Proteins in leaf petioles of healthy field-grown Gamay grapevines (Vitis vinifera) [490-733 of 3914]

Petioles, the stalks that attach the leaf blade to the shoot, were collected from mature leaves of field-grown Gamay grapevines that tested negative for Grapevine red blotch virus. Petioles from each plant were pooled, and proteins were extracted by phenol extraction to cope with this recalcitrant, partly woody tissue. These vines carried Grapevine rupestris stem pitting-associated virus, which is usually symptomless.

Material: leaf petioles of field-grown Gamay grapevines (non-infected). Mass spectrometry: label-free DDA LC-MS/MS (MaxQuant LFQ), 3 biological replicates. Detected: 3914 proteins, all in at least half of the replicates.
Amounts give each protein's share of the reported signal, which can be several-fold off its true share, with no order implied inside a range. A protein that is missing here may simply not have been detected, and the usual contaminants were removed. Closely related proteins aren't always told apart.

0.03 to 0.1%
Gene,Accession,Protein
APX,A9UFX7,Cytosolic ascorbate peroxidase
atpF,Q0ZJ34,"ATP synthase subunit b, chloroplastic"
CHIT3,P51614,Acidic endochitinase
GSVIVT00034021001,A5BUU4,Small ribosomal subunit protein uS2
PR1,A5BNW5,Uncharacterized protein
PsbP2,D7TLZ4,"PsbP-like protein 1, chloroplastic"
VITISV_002812,A5AKG7,Histone H2A
VITISV_008875,A5B542,Coatomer subunit delta
VITISV_019370,A5BGC0,SHSP domain-containing protein
VITISV_021756,A5BPX8,PCI domain-containing protein
VITISV_028913,A5BCS2,Osmotin-like protein
VITISV_033715,A5AZX9,"Triosephosphate isomerase, cytosolic"
VITISV_034657,A5B2B6,Thaumatin-like protein
VITISV_037838,A5BL67,Uncharacterized protein
VITISV_040294,A5AGJ5,NADP-dependent oxidoreductase domain-containing protein
VITISV_044004,A5APC7,Serine carboxypeptidase-like 18
VIT_00s0174g00190,F6I1X5,Large ribosomal subunit protein uL18 C-terminal eukaryotes domain-containing protein
VIT_00s0370g00070,D7TYW6,AB hydrolase-1 domain-containing protein
VIT_00s1677g00010,D7T600,Peroxidase
VIT_00s2086g00010,F6I7R7,Fe2OG dioxygenase domain-containing protein
VIT_01s0011g01820,F6HFS7,KOW domain-containing protein
VIT_01s0011g01990,D7T9I4,Glycine cleavage system H protein
VIT_01s0011g02720,D7T9B8,Uncharacterized protein
VIT_01s0011g03410,D7T959,Ubiquitin receptor RAD23
VIT_01s0011g06590,D7T8D6,Bifunctional inhibitor/plant lipid transfer protein/seed storage helical domain-containing protein
VIT_01s0150g00400,D7TFL3,Calnexin-like 1
VIT_02s0012g01120,D7TTY4,Glycine cleavage system H protein
VIT_02s0025g04310,F6HUG9,Thaumatin-like protein
VIT_03s0038g00720,F6I186,NADH dehydrogenase [ubiquinone] 1 beta subcomplex subunit 9
VIT_03s0038g02320,F6I106,L-ascorbate peroxidase
VIT_03s0038g02440,A5C6S4,HMA domain-containing protein
VIT_03s0038g04420,D7U4L8,J domain-containing protein
VIT_03s0063g00130,A5BX24,40S ribosomal protein S16
VIT_03s0063g02420,A5BFL3,Ras-related protein Rab7
VIT_03s0088g00260,D7T3Q1,Serine carboxypeptidase-like 18
VIT_04s0008g05000,D7SUP9,Cytochrome b-c1 complex subunit 7
VIT_04s0008g06040,F6H3U9,Aspartate aminotransferase
VIT_04s0008g06870,A5BA15,Putative steroid-binding protein 3
VIT_04s0023g00820,D7SPM6,ER membrane protein complex subunit 10
VIT_04s0023g01300,D7SPI5,Xaa-Pro aminopeptidase
VIT_04s0023g01650,D7SPF1,"Succinate dehydrogenase [ubiquinone] flavoprotein subunit, mitochondrial"
VIT_04s0023g02450,D7SP77,Cysteine protease RD19A
VIT_04s0023g03020,F6GWP9,Serine protease EDA2
VIT_04s0023g03120,Q71H73,Histone H3.3
VIT_04s0023g03190,D7SP13,Peptidyl-prolyl cis-trans isomerase
VIT_04s0044g01750,F6I0C1,Thioredoxin reductase
VIT_04s0079g00530,A5BX54,Isocitrate dehydrogenase
VIT_04s0079g00600,D7TA34,Glutamate decarboxylase
VIT_05s0020g02540,D7T6Q0,Dienelactone hydrolase domain-containing protein
VIT_05s0094g00780,D7T2G6,Cysteine synthase
VIT_05s0102g00710,A5B8T3,fructokinase
VIT_06s0004g00470,F6GUN2,Mitochondrial dicarboxylate/tricarboxylate transporter DTC
VIT_06s0004g01770,F6GU88,Alpha-L-arabinofuranosidase B arabinose-binding domain-containing protein
VIT_06s0004g02380,D7SL25,NAD-dependent epimerase/dehydratase domain-containing protein
VIT_06s0004g04470,F6GV26,Heat shock cognate 70 kDa protein
VIT_06s0004g05890,F6GUV6,Neutral ceramidase
VIT_06s0009g00810,F6HAB0,beta-glucosidase
VIT_06s0009g01670,F6H9Z6,FHA domain-containing protein
VIT_06s0009g02790,D7T187,dihydropyrimidinase
VIT_07s0005g00880,D7U2D2,fumarate hydratase
VIT_07s0005g01220,A5BIW0,DnaJ protein ERDJ3B
VIT_07s0005g02410,D7U2S0,Peptidyl-prolyl cis-trans isomerase
VIT_07s0005g02440,F6HZF1,Pectin acetylesterase
VIT_07s0005g02820,D7U2W0,Peptidase C1A papain C-terminal domain-containing protein
VIT_07s0104g00120,F6HQ78,Uncharacterized protein
VIT_07s0151g00690,A5BYC0,Proteasome subunit beta
VIT_07s0151g01110,D7TDW8,"Ribosome-recycling factor, chloroplastic"
VIT_08s0007g03620,D7TJ45,60S acidic ribosomal protein P2B
VIT_08s0007g04210,D7TIZ1,TRASH domain-containing protein
VIT_08s0007g06520,A5B0L2,Actin-97
VIT_08s0032g01020,A5AFH3,MD-2-related lipid-recognition domain-containing protein
VIT_08s0040g00410,A5AXI5,Proteasome subunit alpha type
VIT_08s0040g01760,F6HR30,"31 kDa ribonucleoprotein, chloroplastic"
VIT_08s0058g01360,D7SQY6,EGF-like calcium-binding domain-containing protein
VIT_09s0002g00130,F6HXK4,Plasma membrane ATPase
VIT_09s0002g02140,A5BV91,Transmembrane 9 superfamily member
VIT_09s0002g05950,D7U0V9,Cytochrome c domain-containing protein
VIT_09s0002g08480,D7TZC8,Probable quinone oxidoreductase
VIT_09s0070g00310,D7U881,"glucan endo-1,3-beta-D-glucosidase"
VIT_11s0016g00020,A5BZP4,Eukaryotic translation initiation factor 5A
VIT_11s0016g00680,D7TCB5,Beta-galactosidase
VIT_11s0052g01030,D7SQ96,Mitochondrial outer membrane protein porin 6
VIT_12s0028g02020,A5BHJ0,HTH cro/C1-type domain-containing protein
VIT_12s0028g02340,A5AGN5,Ketol-acid reductoisomerase
VIT_12s0059g01560,D7TEF8,protein disulfide-isomerase
VIT_12s0142g00180,F6HNZ3,Peroxisomal and mitochondrial division factor 2
VIT_13s0019g00750,A5BLT1,Annexin D4
VIT_13s0019g00840,A5BIN1,UDP-glucuronate decarboxylase
VIT_13s0019g02090,D7TLP9,"Thylakoid lumenal 15 kDa protein 1, chloroplastic"
VIT_13s0019g02350,D7TLM6,Mitochondrial glycoprotein
VIT_13s0019g02850,F6HNQ6,SHSP domain-containing protein
VIT_13s0019g05130,F6HNB7,Carboxypeptidase
VIT_13s0067g01840,D7T4J5,Ferritin
VIT_13s0067g03300,F6HC66,Leucine aminopeptidase
VIT_14s0030g00450,A5BCX3,Histone H2A
VIT_14s0060g00900,F6I4U2,DUF538 domain-containing protein
VIT_14s0066g00220,F6HUT0,Elongation factor Tu
VIT_14s0068g02030,D7SVQ2,Mitochondrial import receptor subunit TOM20
VIT_14s0081g00440,D7TXC7,K Homology domain-containing protein
VIT_14s0108g00270,F6H5Q1,Aldose 1-epimerase
VIT_14s0108g01160,F6H5V8,Pro-resilin
VIT_14s0128g00050,D7U1W8,TPM domain-containing protein
VIT_15s0021g00920,D7SM33,"ATP synthase subunit delta', mitochondrial"
VIT_15s0046g01090,F6I6B3,"Rhodanese-like domain-containing protein 4, chloroplastic"
VIT_16s0050g00610,E0CV06,60S ribosomal protein L36
VIT_16s0050g00870,F6H6F0,C2 domain-containing protein
VIT_16s0050g01490,E0CUS6,Uncharacterized protein
VIT_16s0098g01580,F6H7B3,Luminal-binding protein 5
VIT_17s0000g01520,D7SGX3,60S ribosomal protein L17-2
VIT_18s0001g00190,F6H0B6,AAA+ ATPase domain-containing protein
VIT_18s0001g07960,F6GZK4,Serine hydroxymethyltransferase
VIT_18s0001g12390,E0CQB9,"glucan endo-1,3-beta-D-glucosidase"
VIT_18s0001g13230,E0CPF1,Beta-galactosidase
VIT_18s0001g13250,A5AML5,Thioredoxin
VIT_18s0041g00430,F6I407,Patellin-5
VIT_18s0089g01230,F6GVW7,fructokinase
VIT_18s0117g00150,F6GYT6,RRM domain-containing protein

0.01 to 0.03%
Symbol,Accession,Protein name
COX5b.1,D7U0W2,"Cytochrome c oxidase subunit 5b-2, mitochondrial"
METK2,A7NVX9,S-adenosylmethionine synthase 2
psbH,Q0ZIZ0,Photosystem II reaction center protein H
Rps5,D7TDS1,Uncharacterized protein
VITISV_000390,A5CBU2,Uncharacterized protein
VITISV_001109,A5AQ98,glutathione transferase
VITISV_002230,A5AXB1,PHD-type domain-containing protein
VITISV_003070,A5CAJ7,Uridine 5'-monophosphate synthase
VITISV_012919,A5B7N6,FAS1 domain-containing protein
VITISV_013832,A5C9A4,DUF538 domain-containing protein
VITISV_014971,A5ATQ5,EF-hand domain-containing protein
VITISV_016626,A5BIP5,MIR domain-containing protein
VITISV_021647,A5AT46,Serpin domain-containing protein
VITISV_030014,A5BGW2,3-oxoacyl-[acyl-carrier-protein] synthase
VITISV_031358,A5C2V9,Germin-like protein
VITISV_032962,A5BDY0,"glucan endo-1,3-beta-D-glucosidase"
VITISV_033718,A5BUS2,Peptidase M20 dimerisation domain-containing protein
VITISV_041015,A5AKU0,PUM-HD domain-containing protein
VITISV_043447,A5BW82,"glucan endo-1,3-beta-D-glucosidase"
VITISV_043977,A5C9K8,Cytochrome b561 and DOMON domain-containing protein
VIT_00s0187g00170,A5BZU9,ER membrane protein complex subunit 3
VIT_00s0211g00060,F6HCS7,oligopeptidase A
VIT_00s0399g00020,F6I7H9,Non-specific lipid-transfer protein
VIT_00s0620g00020,D7TGB6,Hyaluronan/mRNA-binding protein domain-containing protein
VIT_00s2851g00010,F6HDA9,STI1 domain-containing protein
VIT_01s0011g00570,A5AZD0,X8 domain-containing protein
VIT_01s0011g00690,F6HF82,UDP-glucose 6-dehydrogenase
VIT_01s0011g05860,F6HFC9,aspartate-semialdehyde dehydrogenase
VIT_01s0026g00570,D7TNN1,Bet v I/Major latex protein domain-containing protein
VIT_01s0026g01340,F6HPH1,Glutathione S-transferase
VIT_01s0026g02480,F6HPR1,CP12 domain-containing protein
VIT_01s0150g00590,D7TFN0,Uncharacterized protein
VIT_02s0012g01250,F6HT95,Mitochondrial carnitine/acylcarnitine carrier-like protein
VIT_02s0025g00250,D7TV53,Protein SPIRAL1-like 2
VIT_02s0025g01000,D7TVB7,V-type proton ATPase subunit E
VIT_02s0025g04250,F6HUG3,Thaumatin-like protein
VIT_02s0154g00040,D7TN08,"Thylakoid lumenal protein TL20.3, chloroplastic"
VIT_03s0017g01060,D7TU83,Peptidylprolyl isomerase
VIT_03s0017g01760,F6HTM6,"Gamma aminobutyrate transaminase 3, chloroplastic"
VIT_03s0038g01930,A5BQN6,Peptidyl-prolyl cis-trans isomerase
VIT_03s0038g02230,F6I109,Subtilisin-like protease SBT1.6
VIT_03s0038g03120,F6I0W2,Isopropylmalate dehydrogenase-like domain-containing protein
VIT_03s0038g04350,D7U4M5,Uncharacterized protein
VIT_03s0063g00010,F6HQ84,Leucine-rich repeat extensin-like protein 3
VIT_03s0063g00020,D7TPF3,Leucine-rich repeat-containing N-terminal plant-type domain-containing protein
VIT_03s0088g00960,D7T3K6,Uncharacterized protein
VIT_03s0088g01290,F6HBJ7,inorganic diphosphatase
VIT_03s0091g00080,A5AY56,S-methyl-5-thioribose kinase
VIT_04s0008g02720,D7SU41,Uncharacterized protein
VIT_04s0023g03010,F6GWQ0,Fructose-bisphosphate aldolase
VIT_05s0020g00720,A5CBM4,non-specific serine/threonine protein kinase
VIT_05s0020g00750,D7T687,t-SNARE coiled-coil homology domain-containing protein
VIT_05s0020g01490,F6HDF3,Protein RALF-like 33
VIT_05s0020g03170,F6HDN6,Lipoxygenase
VIT_05s0020g04150,D7T744,GOLD domain-containing protein
VIT_05s0020g04900,D7T7A4,Ureidoglycolate hydrolase
VIT_05s0029g00440,A5C101,RRM domain-containing protein
VIT_05s0051g00720,D7TS82,acetyl-CoA C-acyltransferase
VIT_05s0062g00120,A5AUZ0,40S ribosomal protein S8
VIT_05s0077g02020,F6H6W4,soluble epoxide hydrolase
VIT_05s0124g00360,D7U8V6,non-specific protein-tyrosine kinase
VIT_06s0004g02890,F6GU04,Protein disulfide-isomerase
VIT_06s0004g03770,A5AKT6,Embryo-specific protein ATS3A
VIT_06s0004g05480,F6GUX9,Eukaryotic translation initiation factor 3 subunit G
VIT_06s0004g08260,F6GU72,Uncharacterized protein
VIT_06s0061g00730,F6GW83,Aquaporin TIP1-1
VIT_07s0005g03980,F6HZN8,RRM domain-containing protein
VIT_08s0007g06230,F6HLK8,"Outer envelope pore protein 16-3, chloroplastic/mitochondrial"
VIT_08s0007g06480,A5B0L5,Plastid lipid-associated protein/fibrillin conserved domain-containing protein
VIT_08s0032g00910,F6I3P9,FAS1 domain-containing protein
VIT_08s0040g02330,A5C4C2,Elongation factor 1-alpha
VIT_08s0058g01350,F6GXW5,"Protein fatty acid export 3, chloroplastic"
VIT_09s0002g01800,D7TZW9,Acetyltransferase component of pyruvate dehydrogenase complex
VIT_09s0002g02070,F6HY12,Protein FLX-like 3
VIT_09s0002g03140,A5BE55,GDSL esterase/lipase APG
VIT_10s0003g05320,F6HLZ6,Tubulin beta chain
VIT_11s0016g02910,D7TBE3,Acid phosphatase 1
VIT_12s0028g01390,E0CTX7,SHSP domain-containing protein
VIT_12s0057g01470,D7TDB5,Ras-related protein RABB1c
VIT_13s0019g00550,F6HN87,ADF-H domain-containing protein
VIT_13s0019g02930,F6HNP7,HSP18.1
VIT_13s0019g03470,D7TMG2,Eukaryotic translation initiation factor 3 subunit F
VIT_13s0064g01240,D7T2Y1,60S ribosomal protein L31
VIT_13s0064g01260,F6HBA8,DRT100-like protein
VIT_13s0064g01430,D7T2W3,Small ribosomal subunit protein cS22
VIT_13s0064g01660,D7T2U5,Beta-glucosidase 13
VIT_13s0067g02700,D7T4E4,40S ribosomal protein S26
VIT_13s0067g03060,D7T4B9,tRNA-binding domain-containing protein
VIT_14s0006g00350,D7TSJ8,Glutamine synthetase
VIT_14s0006g01020,D7TSN8,RRM domain-containing protein
VIT_14s0006g01080,F6HSJ4,Protein kinase domain-containing protein
VIT_14s0030g02170,A5ALV6,EF-hand domain-containing protein
VIT_14s0060g00550,D7UA89,ATP citrate synthase
VIT_14s0060g02310,A5CBL0,Large ribosomal subunit protein eL22
VIT_14s0068g01280,D7SVJ2,V-type proton ATPase subunit C
VIT_14s0083g00110,D7SMQ9,allene-oxide cyclase
VIT_14s0128g00480,D7U206,Eukaryotic translation initiation factor 3 subunit J
VIT_15s0021g00500,D7SM51,Malic enzyme
VIT_15s0021g01420,D7SLZ5,Hyaluronan/mRNA-binding protein domain-containing protein
VIT_15s0048g00370,F6I397,transketolase
VIT_15s0048g00900,D7U7S6,Proteasome subunit beta type
VIT_15s0048g01410,F6I345,Synaptotagmin-5
VIT_16s0013g00040,D7U724,Bifunctional inhibitor/plant lipid transfer protein/seed storage helical domain-containing protein
VIT_16s0013g00520,D7U755,GTP-binding protein YPTM2
VIT_16s0098g01540,E0CV77,"Thylakoid lumenal 17.4 kDa protein, chloroplastic"
VIT_17s0000g00340,F6GT40,"ATP-dependent Clp protease ATP-binding subunit ClpA-like CD4B, chloroplastic"
VIT_17s0000g01240,F6GSW3,"Gamma carbonic anhydrase-like 2, mitochondrial"
VIT_17s0000g03990,F6GTJ2,Protein aspartic protease in guard cell 1
VIT_17s0000g05720,F6GTA4,Uncharacterized protein
VIT_17s0000g07450,D7SHZ8,glycerophosphodiester phosphodiesterase
VIT_17s0000g08410,D7SHS0,Peroxisomal membrane protein PEX14
VIT_17s0000g08840,D7SHN0,"Trans-2-enoyl-CoA reductase, mitochondrial"
VIT_18s0001g01080,F6H0E6,Thioredoxin-like fold domain-containing protein
VIT_18s0001g01490,A5ASV7,Uncharacterized protein
VIT_18s0001g07240,A5AX75,14-3-3 domain-containing protein
VIT_18s0001g09670,F6GZW5,WPP domain-containing protein
VIT_18s0001g10170,A5B5N0,Polyadenylate-binding protein
VIT_19s0014g00160,A5C4U9,"Chlorophyll a-b binding protein, chloroplastic"
VIT_19s0014g00460,E0CS21,Uncharacterized protein
VIT_19s0014g01570,A5ADJ5,RRM domain-containing protein
VIT_19s0014g02890,E0CSM0,Thioredoxin domain-containing protein
VIT_19s0014g03850,A5BX41,Cytochrome b6-f complex iron-sulfur subunit
VIT_19s0014g04760,F6H2H5,60S ribosomal protein L8
VIT_19s0085g00260,A5B8K7,Sulfurtransferase
VIT_19s0085g00880,F6H9T6,Succinate-semialdehyde dehydrogenase
VIT_19s0090g01320,D7T850,"Cell division protein FtsZ-like 1, chloroplastic"
VIT_19s0090g01490,D7T860,glycerophosphodiester phosphodiesterase